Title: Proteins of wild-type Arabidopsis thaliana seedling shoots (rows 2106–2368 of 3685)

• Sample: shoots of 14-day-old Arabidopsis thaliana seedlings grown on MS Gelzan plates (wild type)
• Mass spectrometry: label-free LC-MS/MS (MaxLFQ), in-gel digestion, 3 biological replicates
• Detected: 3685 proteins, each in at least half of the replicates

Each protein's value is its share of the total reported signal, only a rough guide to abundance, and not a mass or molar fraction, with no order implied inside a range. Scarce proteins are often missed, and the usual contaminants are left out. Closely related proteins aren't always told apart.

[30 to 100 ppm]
gene name,protein
4CLL5,Peroxisomal OPC-8:0-CoA ligase 1
AAC2,"ADP,ATP carrier protein 2, mitochondrial"
AARE,Acylamino-acid-releasing enzyme
AATP1,"ADP,ATP carrier protein 1, chloroplastic"
ABCI21,ABC transporter I family member 21
ADNT1,Mitochondrial adenine nucleotide transporter ADNT1
AGT2,"Alanine--glyoxylate aminotransferase 2 homolog 1, mitochondrial"
AKR4C8,Aldo-keto reductase family 4 member C8
ALB4,"ALBINO3-like protein 1, chloroplastic"
ALIS3,ALA-interacting subunit 3
At1g02475,Polyketide cyclase/dehydrase and lipid transport superfamily protein
At1g07360,Zinc finger CCCH domain-containing protein 4
At1g11930,Pyridoxal phosphate homeostasis protein
At1g18270,Ketose-bisphosphate aldolase class-II family protein
At1g26460,"Pentatricopeptide repeat-containing protein At1g26460, mitochondrial"
At1g64430,AT1G64430 protein
At2g02400,NAD(P)-binding Rossmann-fold superfamily protein
At2g19680,Copia-like retroelement pol polyprotein
At2g19870,"rRNA methyltransferase 1, mitochondrial"
At2g25280,Protein MEMO1
At2g26340,Expressed protein
At2g37690,phosphoribosylaminoimidazole carboxylase
At2g41040,"Uncharacterized methyltransferase At2g41040, chloroplastic"
At3g01920,Threonylcarbamoyl-AMP synthase
At3g07030,Alba DNA/RNA-binding protein
At3g07180,GPI transamidase component PIG-S-like protein
At3g15090,AT3g15090/K15M2_24
At3g15260,Probable protein phosphatase 2C 39
At3g17940,Aldose 1-epimerase
At3g20790,NAD(P)-binding Rossmann-fold superfamily protein
At3g23600,Dienelactone hydrolase domain-containing protein
At3g60440,Phosphoglycerate mutase family protein
At3g61080,"Protein-ribulosamine 3-kinase, chloroplastic"
At4g15545,Uncharacterized protein At4g15545
At4g16260,"Probable glucan endo-1,3-beta-glucosidase At4g16260"
At4g23730,glucose-6-phosphate 1-epimerase
At4g28780,GDSL esterase/lipase At4g28780
At4g29360,"Glucan endo-1,3-beta-glucosidase 12"
At4g35360,Pantothenate kinase
At5g02740,Uncharacterized protein At5g02740
At5g10780,ER membrane protein complex subunit 4
At5g17670,GPI inositol-deacylase
At5g21060,Homoserine dehydrogenase
At5g35180,ENHANCED DISEASE RESISTANCE protein (DUF1336)
At5g38940,Germin-like protein subfamily 1 member 11
At5g56590,"Glucan endo-1,3-beta-glucosidase 13"
At5g57330,glucose-6-phosphate 1-epimerase
At5g62840,Phosphoglycerate mutase family protein
At5g63180,Probable pectate lyase 22
At5g64460,Phosphoglycerate mutase-like protein 1
ATJ3,Chaperone protein dnaJ 3
AXS1,UDP-D-apiose/UDP-D-xylose synthase 1
BGAL9,Beta-galactosidase 9
BGLU42,Beta-glucosidase 42
BIG5,Brefeldin A-inhibited guanine nucleotide-exchange protein 5
BON2,Protein BONZAI 2
BSL1,Serine/threonine-protein phosphatase BSL1
BSL2,Serine/threonine-protein phosphatase BSL2
CAD5,Cinnamyl alcohol dehydrogenase 5
CAND1,Cullin-associated NEDD8-dissociated protein 1
CARK1,Receptor-like cytoplasmic kinase 1
CDC5,Cell division cycle 5-like protein
CER26,Protein ECERIFERUM 26
ChiC,Class V chitinase
CLMP1,Protein CLMP1
COG0212,5-formyltetrahydrofolate cyclo-ligase-like protein COG0212
CPA,N-carbamoylputrescine amidase
CPK32,Calcium-dependent protein kinase 32
CRY1,Cryptochrome-1
CS26,"S-sulfo-L-cysteine synthase (O-acetyl-L-serine-dependent), chloroplastic"
CSI1,Protein CELLULOSE SYNTHASE INTERACTIVE 1
CSP2,Cold shock protein 2
CSP3,Cold shock domain-containing protein 3
CSY4,"Citrate synthase 4, mitochondrial"
CTEXP,cytoplasmic tRNA export protein
CTI1,Carboxyltransferase Interactor1
CYCLASE1,Cyclase-like protein 1
CYP19-2,Peptidyl-prolyl cis-trans isomerase CYP19-2
CYP98A3,Cytochrome P450 98A3
DEGP5,"Protease Do-like 5, chloroplastic"
DLD,"D-lactate dehydrogenase [cytochrome], mitochondrial"
DRP1E,Phragmoplastin DRP1E
DXS,"1-deoxy-D-xylulose-5-phosphate synthase, chloroplastic"
DYW7,Pentatricopeptide repeat-containing protein At1g19720
ECH2,"Enoyl-CoA hydratase 2, peroxisomal"
ECT5,evolutionarily conserved C-terminal region 5
EMB2799,EMBRYO DEFECTIVE 2799
ENO1,"Enolase 1, chloroplastic"
EPSIN1,Clathrin interactor EPSIN 1
FKBP20-1,Peptidyl-prolyl cis-trans isomerase FKBP20-1
FLA1,Fasciclin-like arabinogalactan protein 1
FLA2,Fasciclin-like arabinogalactan protein 2
FLR1,Leucine-rich repeat protein FLOR 1
GAE6,UDP-glucuronate 4-epimerase 6
GASA1,Gibberellin-regulated protein 1
GDPDL4,Glycerophosphodiester phosphodiesterase GDPDL4
GLX2-4,"Probable hydroxyacylglutathione hydrolase 2, chloroplastic"
GYRA,"DNA gyrase subunit A, chloroplastic/mitochondrial"
HEL,Hevein-like preproprotein
HER2,hexenal response 2
HIPL1,HIPL1 protein
HO1,"Heme oxygenase 1, chloroplastic"
HSP90-1,Heat shock protein 90-1
IPS3,Probable inositol 3-phosphate synthase isozyme 3
ITPK1,Inositol-tetrakisphosphate 1-kinase 1
LACS1,Long chain acyl-CoA synthetase 1
LCKB2,"Sphingoid long-chain bases kinase 2, mitochondrial"
LQY1,"Protein disulfide-isomerase LQY1, chloroplastic"
MAP1A,Methionine aminopeptidase 1A
MCTP6,Multiple C2 domain and transmembrane region protein 6
MitHPPK/DHPS,"Folate synthesis bifunctional protein, mitochondrial"
MLLR1,malectin-like domain (MLD)- and leucine-rich repeat (LRR)-containing protein 1
MPK6,Mitogen-activated protein kinase 6
MSBP1,Membrane steroid-binding protein 1
MURE,"UDP-N-acetylmuramoyl-L-alanyl-D-glutamate--2,6-diaminopimelate ligase MurE homolog, chloroplastic"
ndhS,"NAD(P)H-quinone oxidoreductase subunit S, chloroplastic"
NOP5-1,Probable nucleolar protein 5-1
NTF2B,Nuclear transport factor 2B
NUDT19,"Nudix hydrolase 19, chloroplastic"
OEP21B,"Outer envelope pore protein 21B, chloroplastic"
PAP9,"Probable plastid-lipid-associated protein 9, chloroplastic"
PBL1,Probable serine/threonine-protein kinase PBL1
pde194,pigment defective 194
PER31,Peroxidase 31
PEX14,Peroxisomal membrane protein PEX14
PIP1.4,Probable aquaporin PIP1-4
PP2A1,Serine/threonine-protein phosphatase PP2A-1 catalytic subunit
PP2AB2,Serine/threonine protein phosphatase 2A 55 kDa regulatory subunit B beta isoform
PRS3,"Ribose-phosphate pyrophosphokinase 3, chloroplastic"
PRXIIB,Peroxiredoxin-2B
PTC52,"Protochlorophyllide-dependent translocon component 52, chloroplastic"
PTEN2A,"Phosphatidylinositol 3,4,5-trisphosphate 3-phosphatase and protein-tyrosine-phosphatase PTEN2A"
PYRB,"Aspartate carbamoyltransferase, chloroplastic"
QUA3,Probable pectin methyltransferase QUA3
RABA1A,Ras-related protein RABA1a
RABG3E,Ras-related protein RABG3e
RAE1,Protein RAE1
RFS5,Probable galactinol--sucrose galactosyltransferase 5
RH50,DEAD-box ATP-dependent RNA helicase 50
RH53,"DEAD-box ATP-dependent RNA helicase 53, mitochondrial"
RKL1,Probable inactive receptor kinase At1g48480
RLK902,Probable inactive receptor kinase RLK902
RPL14A,Large ribosomal subunit protein eL14z
RPN2B,26S proteasome non-ATPase regulatory subunit 1 homolog B
RPP2A,Large ribosomal subunit protein P2z
RPP8L4,Probable disease resistance RPP8-like protein 4
RPS20B,Small ribosomal subunit protein uS10y
RZ1C,Glycine-rich RNA-binding protein RZ1C
SCPL49,Serine carboxypeptidase-like 49
SCPL8,Serine carboxypeptidase-like 8
SDP6,"Glycerol-3-phosphate dehydrogenase SDP6, mitochondrial"
SIF3,stress induced factor 3
TIC56,"Protein TIC 56, chloroplastic"
TMN9,Transmembrane 9 superfamily member 9
TPR4,tetratricopeptide repeat 4
TRAPPC13,
UBC35,Ubiquitin-conjugating enzyme E2 35
UKL4,Uridine kinase-like protein 4
UPL3,E3 ubiquitin-protein ligase UPL3
VCR,Varicose-related protein
VHA-d2,V-type proton ATPase subunit d2
VSR1,Vacuolar-sorting receptor 1
XTH24,Xyloglucan endotransglucosylase/hydrolase protein 24
XXT2,Xyloglucan 6-xylosyltransferase 2
ZFN1,Zinc finger CCCH domain-containing protein 33

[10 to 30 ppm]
gene,protein
AGO4,Protein argonaute 4
APL3,"Glucose-1-phosphate adenylyltransferase large subunit 3, chloroplastic"
ARA1,L-arabinokinase
At1g03030,(thale cress) hypothetical protein
At1g07440,Tropinone reductase homolog At1g07440
At1g10580,Pre-mRNA-processing factor 17
At1g33170,Probable methyltransferase PMT18
At1g35340,ATP-dependent protease La (LON) domain protein
At1g55450,S-adenosyl-L-methionine-dependent methyltransferases superfamily protein
At1g60420,Probable nucleoredoxin 1
At1g66100,Probable thionin-2.4
At1g66680,AR401
At1g67680,Signal recognition particle subunit SRP72
At1g70570,Anthranilate phosphoribosyltransferase
At1g76140,Prolyl endopeptidase
At2g01600,Putative clathrin assembly protein At2g01600
At2g20020,"CRS2-associated factor 1, chloroplastic"
At3g01520,Universal stress protein A-like protein
At3g04760,"Pentatricopeptide repeat-containing protein At3g04760, chloroplastic"
At3g08943,ARM repeat superfamily protein
At3g17770,At3g17770
At3g18860,Transducin family protein / WD-40 repeat family protein
At3g24190,AT3g24190/MUJ8_17
At3g28220,AT3g28220/T19D11_3
At4g02340,soluble epoxide hydrolase
At4g26650,HnRNP-like protein
At4g27720.1,Molybdate-anion transporter
At4g28740,LOW PSII ACCUMULATION-like protein
At4g29490,Xaa-Pro dipeptidase
At4g29750,CRM domain-containing protein
At4g35850,"Pentatricopeptide repeat-containing protein At4g35850, mitochondrial"
At5g46420,Uncharacterized protein At5g46420
At5g48790,LOW PSII ACCUMULATION protein (DUF1995)
At5g55610,Isopentenyl-diphosphate delta-isomerase
AthB-1,
AVPL1,Pyrophosphate-energized membrane proton pump 2
BGLU26,"Beta-glucosidase 26, peroxisomal"
CAD1,Probable cinnamyl alcohol dehydrogenase 1
CATHB3,Cathepsin B-like protease 3
CCR4-4,Carbon catabolite repressor protein 4 homolog 4
CDI,Protein CDI
CESA1,Cellulose synthase A catalytic subunit 1 [UDP-forming]
COG2,Conserved oligomeric Golgi complex subunit 2
CPK4,Calcium-dependent protein kinase 4
CPN60A2,"Chaperonin 60 subunit alpha 2, chloroplastic"
DIR20,Dirigent protein 20
ECA4,"Calcium-transporting ATPase 4, endoplasmic reticulum-type"
ECR1,NEDD8-activating enzyme E1 catalytic subunit
F3H,"Naringenin,2-oxoglutarate 3-dioxygenase"
FAAH,Fatty acid amide hydrolase
FTSHI2,"Probable inactive ATP-dependent zinc metalloprotease FTSHI 2, chloroplastic"
GB1,Guanine nucleotide-binding protein subunit beta
GEM,GLABRA2 expression modulator
GLY3,"Persulfide dioxygenase ETHE1 homolog, mitochondrial"
HEN2,DExH-box ATP-dependent RNA helicase DExH10
HLP1,RNA-binding glycine-rich protein D5
HPCA1,Leucine-rich repeat receptor protein kinase HPCA1
IGMT4,Indole glucosinolate O-methyltransferase 4
ILP1,"IAP-like protein 1, ARABIDOPSIS IAP-LIKE PROTEIN"
IPUT1,Inositol phosphorylceramide glucuronosyltransferase 1
JAL11,Jacalin-related lectin 11
KCR1,Very-long-chain 3-oxoacyl-CoA reductase 1
KEA2,"K(+) efflux antiporter 2, chloroplastic"
LON2,"Lon protease homolog 2, peroxisomal"
MFL1,"Protein MITOFERRINLIKE 1, chloroplastic"
MSI1,Histone-binding protein MSI1
MTB,N6-adenosine-methyltransferase non-catalytic subunit MTB
MTN1,5'-methylthioadenosine nucleosidase
NBP35,Cytosolic Fe-S cluster assembly factor NBP35
NRPB5A,DNA-directed RNA polymerases II and IV subunit 5A
NTF2A,Nuclear transport factor 2A
NUP133,Nuclear pore complex protein NUP133
NUP98A,Nuclear pore complex protein NUP98A
OASC,"Cysteine synthase, mitochondrial"
OMR1,"Threonine dehydratase biosynthetic, chloroplastic"
OST1A,Dolichyl-diphosphooligosaccharide--protein glycosyltransferase subunit 1A
OVA5,"Lysine--tRNA ligase, chloroplastic/mitochondrial"
PGIP2,Polygalacturonase inhibitor 2
PRMT11,Protein arginine N-methyltransferase 1.1
RABA1F,Ras-related protein RABA1f
RANGAP2,RAN GTPase-activating protein 2
RH52,DEAD-box ATP-dependent RNA helicase 52
RNR1,"Ribonuclease II, chloroplastic/mitochondrial"
RPL10AA,Large ribosomal subunit protein uL1z
RPL27AB,Large ribosomal subunit protein uL15y
RPP2B,Large ribosomal subunit protein P2y
SDR,Tropinone reductase homolog At2g29360
SE,Serrate RNA effector molecule
Sec.,
SOT17,Cytosolic sulfotransferase 17
SR1IP1,BTB/POZ domain-containing protein SR1IP1
SS2,"Starch synthase 2, chloroplastic/amyloplastic"
SUFE1,"SufE-like protein 1, chloroplastic/mitochondrial"
TL20.3,"Thylakoid lumenal protein TL20.3, chloroplastic"
TMK4,Receptor-like kinase TMK4
TPL,Protein TOPLESS
UEV1A,Ubiquitin-conjugating enzyme E2 variant 1A
VSP1,Vegetative storage protein 1